== Plasmodium falciparum PF3D7_1305900 Uncharacterized protein ==

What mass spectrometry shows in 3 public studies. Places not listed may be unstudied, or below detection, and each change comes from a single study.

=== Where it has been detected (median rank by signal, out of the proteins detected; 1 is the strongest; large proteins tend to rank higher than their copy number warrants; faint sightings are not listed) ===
• gametocytes  rank 1200 of 4300 (1 study)
• cultured cells  rank 1300 of 3800 (2 studies, 710 to 1900)
• asexual blood stage (Plasmodium falciparum with Homo sapiens)  rank 2600 of 5900 (1 study)